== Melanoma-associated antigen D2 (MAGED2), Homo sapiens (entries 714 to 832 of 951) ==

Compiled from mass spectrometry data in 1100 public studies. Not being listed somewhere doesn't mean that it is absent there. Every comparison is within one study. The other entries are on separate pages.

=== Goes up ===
MG132 vs untreated, in wild type, in mitochondria isolated from human HEK293 cells: 3.9-fold (n=3)
MFN2 knockout vs wild type, in human HEK293 cells: 1.6-fold (n=5)
COX6B1 knockout vs wild type, in human HEK293 cells: 1.6-fold (n=3)
ATP5F1B knockout vs wild type, in human HEK293 cells: 1.5-fold (n=3)
chronic heat stress 39 °C for 4 days vs 37 °C, wild type, in human HEK293T cells: 2-fold (n=3)
chronic heat stress 39 °C for 4 days vs 37 °C, Hsp90α knockout, in human HEK293T cells: 2.4-fold (n=3)
chronic heat stress 39 °C for 4 days vs 37 °C, Hsp90β knockout, in human HEK293T cells: 1.8-fold (n=3)
MG132 vs DMSO in complete medium, in human HEK293T cells: 1.7-fold (n=4)
HNF4A DNA-binding domain deletion vs wild type, at day 16, in immature hepatocytes (day 16 of differentiation) derived from human embryonic stem cells: 2.1-fold (n=4)
MG132 (from 2 h after infection) vs no MG132, in vaccinia virus infection at 12 h, in human HFFF-TERT fibroblasts: 1.6-fold (n=3)
miR-940 overexpression vs control pre-miR transfection, in human HT-1080 fibrosarcoma cells: 1.7-fold (n=4)
ionizing radiation-induced senescence vs proliferating cells, in human hTERT RPE-1 retinal pigment epithelial cells: 2.1-fold (n=4)
day 8 vs day 0 of neuronal differentiation, in H9 human embryonic stem cells differentiating into induced neurons by NGN2 induction: 1.3-fold (n=2)
day 10 vs day 0 of neuronal differentiation, in H9 human embryonic stem cells differentiating into induced neurons by NGN2 induction: 1.3-fold (n=2)
iPSC 201B7 vs parental dermal fibroblasts, in human induced pluripotent stem cells 201B7 vs human dermal fibroblasts HDF1388 in culture: 3.8-fold (n=3)
iPSC-derived endothelial cells (day 21) vs undifferentiated iPSCs, in human iPSC-derived endothelial cells vs human induced pluripotent stem cells: 2.4-fold (n=3)
IFNγ plus LPS vs IL-4 (48 h), in macrophages differentiated from human induced pluripotent stem cells: 1.7-fold (n=3)
pitavastatin (24 h) vs DMSO, in BRAF-inhibitor resistant cells, in human K029A melanoma cells: 1.3-fold (n=3)
PMA vs untreated, in SNORD127-inactivated cells, in human K562 cells with SNORD127 gene inactivated: 2-fold (n=3)
PMA vs untreated, in SNORD98-inactivated cells, in human K562 cells with SNORD98 gene inactivated: 1.6-fold (n=4)
PMA vs untreated, in SNORD91A-inactivated cells, in human K562 cells with SNORD91A gene inactivated: 2.1-fold (n=4)
CDS2 knockout vs control sgRNA, in human K562 leukemia cells: 1.7-fold (n=4)
ATP6V1E1 knockdown vs non-targeting control, in lysosomes isolated by Lyso-IP from human K562 CRISPRi cells (total lysosomal extract): 1.5-fold (n=3)
LIN28A shRNA knockdown vs scrambled shRNA, in human imatinib-resistant ImR K562 cells transduced with shRNA: 1.4-fold (n=3)
LIN28A overexpression vs empty vector, in human K562 cells stably transduced with a lentiviral vector: 1.3-fold (n=3)
chromophobe renal cell carcinoma tumour vs adjacent healthy kidney tissue, in adjacent non-tumour kidney tissue from patients with chromophobe renal cell carcinoma: 2.6-fold (n=10)
hepatocellular carcinoma tumor vs adjacent non-tumor tissue, in liver tissue from patients with hepatocellular carcinoma: 6.4-fold (n=124)
lymphocyte-rich hepatocellular carcinoma vs adjacent normal tissue, in formalin-fixed paraffin-embedded liver tissue from patients with hepatocellular carcinoma: 2.6-fold (n=13)
hepatocellular carcinoma tumor vs adjacent non-tumorous liver, in immune cell-depleted cell pellets (tumor, hepatocyte and stromal cells) from liver tissue of patients with hepatocellular carcinoma: 2.4-fold (n=29)
LNCaP prostate cancer cells vs benign RWPE-1 cells, both in MEM, in human LNCaP prostate cancer cells vs human RWPE-1 benign prostate epithelial cells: 2.3-fold (n=3)
10 nM R1881 vs ethanol vehicle, in human LNCaP cells grown in charcoal-stripped serum medium: 1.6-fold (n=3)
TGF-β1 (10 days) vs untreated, in human MCF10A cells: 2-fold (n=2)
long-term estrogen-deprived (LTED) vs parental, both serum-starved and unstimulated, in human MCF7 breast cancer cells: 1.5-fold (n=3)
long-term estrogen-deprived (LTED) cells in their own estrogen-free medium vs parental cells in normal medium, in human MCF7 breast cancer cells: 1.7-fold (n=3)
long-term estrogen deprivation vs parental regular medium, in human MCF7 breast cancer cells: 2.2-fold (n=3)
cisplatin-resistant vs cisplatin-sensitive, in human MDA-MB-231 triple-negative breast cancer cells: 1.6-fold (n=3)
palbociclib (7 days) vs DMSO, in serum-containing medium, in human MDA-MB-231 breast cancer cells: 1.7-fold (n=2)
palbociclib (7 days) vs DMSO, serum-free medium for the last 24 h, in human MDA-MB-231 breast cancer cells: 1.5-fold (n=3)
palbociclib (7 days) vs DMSO, in serum-free culture medium of human MDA-MB-231 breast cancer cells: 1.5-fold (n=3)
MDA-MB-231 triple-negative breast cancer cells vs non-tumorigenic MCF-10A cells, in human MDA-MB-231 breast cancer cells vs human MCF-10A breast epithelial cells: 63-fold (n=9)
radioresistant vs parental (radiosensitive), in human MDA-MB-231 triple-negative breast cancer cells: 1.9-fold (n=3)
CPYPP (10 µM, 24 h) vs untreated, in human MDA-MB-435 cells: 1.6-fold (n=2)
day 10 vs day 1 of differentiation, without IGF1, in primary human myotubes differentiated in culture from skeletal muscle myoblasts in serum-free medium: 1.9-fold (n=4)
day 10 vs day 1 of differentiation, with IGF1, in primary human myotubes differentiated in culture from skeletal muscle myoblasts in serum-free medium: 1.6-fold (n=4)
PC3 prostate cancer cells vs benign RWPE-1 cells, both in MEM, in human PC3 prostate cancer cells vs human RWPE-1 benign prostate epithelial cells: 4.3-fold (n=3)
ZNF217 knockout vs wild type, in human RC-K8 lymphoma cell clones: 1.5-fold (n=4)
STAU1 knockdown vs control, in human RD embryonal rhabdomyosarcoma cells: 1.6-fold (n=3)
day 8 vs day 0 of neuronal induction, 2D culture, in human ReNcell neural stem cells differentiated into neurons: 1.5-fold (n=2)
day 18 vs day 0 of neuronal induction, 2D culture, in human ReNcell neural stem cells differentiated into neurons: 1.4-fold (n=2)
day 8 vs day 0 of neuronal induction, 3D culture, in human ReNcell neural stem cells differentiated into neurons: 1.8-fold (n=2)
day 18 vs day 0 of neuronal induction, 3D culture, in human ReNcell neural stem cells differentiated into neurons: 2-fold (n=2)
2 days after wounding vs 1 day after wounding, in full-thickness skin biopsies from leg wounds of healthy older adults: 1.4-fold (n=14)
500 nM decitabine vs untreated, in human SKOV3-IP1 ovarian cancer cells: 1.6-fold (n=3)
4 days vs 0 min of differentiation, in human pluripotent stem cells differentiating into cerebral organoids: 1.3-fold (n=4)
8 days vs 0 min of differentiation, in human pluripotent stem cells differentiating into cerebral organoids: 1.5-fold (n=4)
hypoxia vs normoxia, both at pH 6.4, in human SW1222 colorectal cancer cells: 1.7-fold (n=3)
acidic pH 6.4 vs pH 7.4, both in hypoxia, in human SW1222 colorectal cancer cells: 1.9-fold (n=3)
Pladienolide B (1.5 nM, 48 h) vs untreated, in human SW620 colorectal adenocarcinoma cells: 1.8-fold (n=3)
oscillatory shear stress vs static, in human umbilical vein endothelial cells (HUVEC) cultured under flow or static conditions: 1.9-fold (n=4)
1 nM R1881 for 28 h vs DMSO, in human VCaP prostate cancer cells after 2 days in hormone-deprived medium: 1.6-fold (n=3)
etoposide-resistant WERI-ETOR vs parental WERI-RB1, in human WERI-RB1 retinoblastoma cells: 2.1-fold (n=5)

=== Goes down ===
PTGES3 CRISPRi knockdown vs control sgRNA, in human 22Rv1 prostate cancer cells expressing CRISPRi: 1.5-fold (n=3)
CR-1-31-B (10 nM, 36 h) vs DMSO, in BRAF-inhibitor-resistant human A375R melanoma cells selected with PLX4032: 1.5-fold (n=4)
prototypic OROV BeAn infection vs mock, in brain organoids derived from human induced pluripotent stem cells: 2.2-fold (n=3)
novel reassortant OROV infection vs mock, in brain organoids derived from human induced pluripotent stem cells: 2.1-fold (n=3)
DZNep vs vehicle, SARS-CoV-2 infected, in primary normal human bronchial epithelial cells (NHBE) grown in culture: 1.5-fold (n=6)
interferon gamma (600 ng/ml, 48 h) vs DMSO vehicle control, in colorectal cancer patient-derived organoid cells expanded in culture: 1.7-fold (n=3)
cortical organoids (IDMA medium) vs undifferentiated iPSCs, in 10-week cortical organoids differentiated from human induced pluripotent stem cells vs human induced pluripotent stem cells (UCLiOO017-A-1 line): 1.7-fold (n=3)
cortical organoids (BrainPhys medium) vs undifferentiated iPSCs, in 10-week cortical organoids differentiated from human induced pluripotent stem cells vs human induced pluripotent stem cells (UCLiOO017-A-1 line): 2.7-fold (n=3)
FBL knockdown vs scrambled control, 96 h, in cultured human cells: 1.3-fold (n=3)
14 days of differentiation (PBS) vs undifferentiated, in human neural stem cells differentiated in culture for 14 days vs human neural stem cells in culture: 1.5-fold (n=3)
30 days of differentiation vs undifferentiated stem cells, in human neocortex-derived neuroepithelial stem cell cultures: 2.8-fold (n=3)
60 days of differentiation vs undifferentiated stem cells, in human neocortex-derived neuroepithelial stem cell cultures: 3.5-fold (n=3)
90 days of differentiation vs undifferentiated stem cells, in human neocortex-derived neuroepithelial stem cell cultures: 2.2-fold (n=3)
120 days of differentiation vs undifferentiated stem cells, in human neocortex-derived neuroepithelial stem cell cultures: 1.6-fold (n=2)
rosiglitazone vs solvent control, in adipocytes differentiated in culture from stromal vascular fraction cells of human subcutaneous adipose tissue: 2.3-fold (n=7)
Barrett's esophagus vs normal esophagus, in esophageal biopsies from humans: 5.5-fold (n=5)
BI03058451 (1 µM, 24 h) vs DMSO, in human HEK293 cells: 1.5-fold (n=3)
cycloheximide (100 µg/ml, 24 h) vs DMSO, in human HEK293 cells: 1.6-fold (n=3)
CC-885 (1 µM, 24 h) vs DMSO, in human HEK293 cells: 1.6-fold (n=3)
MFN2-FLAG re-expression vs MFN2 knockout, in human HEK293 cells: 1.7-fold (n=5)
cysteine-free medium vs complete medium (24 h), in human HEK293T cells: 2-fold (n=4)
day 12 of HC3X differentiation vs day 0 undifferentiated, in human induced pluripotent stem cells undergoing hepatogenic differentiation: 2.8-fold (n=4)
day 20 of HC3X differentiation vs day 0 undifferentiated, in human induced pluripotent stem cells undergoing hepatogenic differentiation: 4.4-fold (n=4)
vaccinia virus 18 h vs 18 h mock, in human HFFF-TERT fibroblasts: 1.4-fold (n=3)
MVA infection with cytosine arabinoside (18 h) vs mock-infected, in human HFFF-TERT telomerase-immortalised foreskin fibroblasts: 1.4-fold (n=2)
narciclasine (24 h) vs DMSO, in human HMC3 microglial cells: 2.1-fold (n=3)
PSTK knockout vs wild type, in human HT-1080 cells: 1.8-fold (n=5)
PSTK knockout vs wild type, both treated with BSO, in human HT-1080 cells: 1.8-fold (n=5)
Inflachromene (5 days) vs untreated, in proliferative early-passage human IMR90 lung fibroblasts: 1.7-fold (n=3)
Ngn2-induced neurons (18 days) vs hiPSCs, in human hiPSC-derived Ngn2-induced neurons vs human hiPSCs: 3-fold (n=2)
day 1 vs day 0 of neuronal differentiation, in H9 human embryonic stem cells differentiating into induced neurons by NGN2 induction: 1.4-fold (n=2)
day 2 vs day 0 of neuronal differentiation, in H9 human embryonic stem cells differentiating into induced neurons by NGN2 induction: 1.9-fold (n=2)
Torin vs untreated, in quintuple ER-phagy receptor knockout, in day-12 induced neurons derived from human H9 embryonic stem cells: 1.5-fold (n=3)
9 days of differentiation vs undifferentiated iPSCs, in human iPSC-derived NGN2-induced glial-free excitatory neurons (igNeurons) differentiated from iPSCs: 4.4-fold (n=3)
day 40 neurons vs undifferentiated iPSCs, in human iPSC-derived NGN2-induced glial-free excitatory neurons (igNeurons) differentiated from iPSCs: 4.8-fold (n=3)
day 7 of neuronal induction vs undifferentiated iPSCs, in human iPSC-derived cells carrying doxycycline-inducible NGN2, cultured feeder-free: 1.9-fold (n=3)
day 14 of neuronal induction vs undifferentiated iPSCs, in human iPSC-derived cells carrying doxycycline-inducible NGN2, cultured feeder-free: 1.8-fold (n=3)
aneurysm tissue without thrombus vs control aorta, in infrarenal abdominal aorta tissue from human adults: 3.2-fold (n=5)
passage 0 vs day 17 of differentiation, in human induced pluripotent stem cells differentiated into keratinocytes in culture: 1.7-fold (n=5)
day 7 of neuronal differentiation vs undifferentiated iPSCs, in human KOLF2.1J iPSCs differentiated into neurons in culture: 2.1-fold (n=5)
day 10 of neuronal differentiation vs undifferentiated iPSCs, in human KOLF2.1J iPSCs differentiated into neurons in culture: 2.3-fold (n=5)
day 14 of neuronal differentiation vs undifferentiated iPSCs, in human KOLF2.1J iPSCs differentiated into neurons in culture: 2.7-fold (n=5)
day 21 of neuronal differentiation vs undifferentiated iPSCs, in human KOLF2.1J iPSCs differentiated into neurons in culture: 2.7-fold (n=5)
day 28 of neuronal differentiation vs undifferentiated iPSCs, in human KOLF2.1J iPSCs differentiated into neurons in culture: 2.5-fold (n=5)
day 7 of differentiation vs day 0 iPSCs, in human Ff-I01 iPSCs differentiated into hepatocyte-like cells in 2D culture: 1.8-fold (n=3)
day 9 of differentiation vs day 0 iPSCs, in human Ff-I01 iPSCs differentiated into hepatocyte-like cells in 2D culture: 1.4-fold (n=3)
day 13 of differentiation vs day 0 iPSCs, in human Ff-I01 iPSCs differentiated into hepatocyte-like cells in 2D culture: 1.6-fold (n=3)
day 17 of differentiation vs day 0 iPSCs, in human Ff-I01 iPSCs differentiated into hepatocyte-like cells in 2D culture: 2.6-fold (n=2)
basal-out suspension culture vs Matrigel culture, both in differentiation medium for 6 days, in human jejunal enteroids derived from adult stem cells: 2.3-fold (n=4)
apical-out suspension culture vs Matrigel culture, both in differentiation medium for 6 days, in human jejunal enteroids derived from adult stem cells: 2.9-fold (n=4)
chronic BRAF-inhibitor resistant vs parental, both DMSO-treated, in human K029A melanoma cells: 2.7-fold (n=3)
50 µM forskolin (24 h) vs ethanol solvent control, in human KGN granulosa tumor cells: 1.8-fold (n=3)
differentiation day 1 (24 h) vs proliferating myoblasts (day -1), in immortalized human KM155C25 skeletal muscle satellite cells: 1.7-fold (n=3)
differentiation day 2 (48 h) vs proliferating myoblasts (day -1), in immortalized human KM155C25 skeletal muscle satellite cells: 1.4-fold (n=3)
STARD7 shRNA knockdown vs control shRNA, in human MCF7 breast cancer cells: 1.8-fold (n=3)
tamoxifen-resistant (TAMR) vs parental, both serum-starved and unstimulated, in human MCF7 breast cancer cells: 1.8-fold (n=3)
IFNγ (250 U/ml, 48 h) vs untreated, in human MD55A3 melanoma cells: 2.6-fold (n=2)
ALKAL2 with lorlatinib vs ALKAL2 alone, 24 h, in human NB1 neuroblastoma cells: 1.4-fold (n=2)